## PIP2(4,5) 32:1

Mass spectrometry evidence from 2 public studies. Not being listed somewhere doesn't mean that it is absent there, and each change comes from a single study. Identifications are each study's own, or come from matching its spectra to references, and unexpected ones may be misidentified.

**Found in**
- A549-ACE2 cells (Homo sapiens)  1 study
- brain (Mus musculus)  1 study
- colon (Mus musculus)  1 study
- heart (Mus musculus)  1 study
- kidney (Mus musculus)  1 study
- liver (Mus musculus)  1 study
- lung (Mus musculus)  1 study
- pancreas (Mus musculus)  1 study
- skeletal muscle (Mus musculus)  1 study
- small intestine (Mus musculus)  1 study
- spleen (Mus musculus)  1 study
- stomach (Mus musculus)  1 study
- testis (Mus musculus)  1 study
- embryonic fibroblasts (Mus musculus)  1 study

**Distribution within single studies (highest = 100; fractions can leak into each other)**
- Mus musculus: brain 100, spleen 42, lung 39, colon 36, down to white adipose tissue 5

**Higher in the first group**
- LPIAT1 knockout vs wild type [immortalized mouse embryonic fibroblasts]: 2.8x (n=8)

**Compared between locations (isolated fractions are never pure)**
- liver vs brain [Mus musculus]: 4.6x lower (n=3)
- white adipose tissue vs liver [Mus musculus]: 3.7x lower (n=3)